# moaD – Molybdopterin synthase sulfur carrier subunit in Staphylococcus aureus

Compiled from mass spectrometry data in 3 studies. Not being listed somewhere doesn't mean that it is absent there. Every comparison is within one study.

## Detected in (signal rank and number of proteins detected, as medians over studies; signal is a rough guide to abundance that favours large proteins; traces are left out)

• cultured cells: no. 760 of 1600 (3 studies, 450 to 1100)

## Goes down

• growth on bovine serum vs growth on BHI [Staphylococcus aureus JE2 (MRSA) cultures grown on agar]: 6.7x (n=5)
• growth in milk vs growth on BHI [Staphylococcus aureus JE2 (MRSA) cultures grown on agar]: 6.7x (n=5)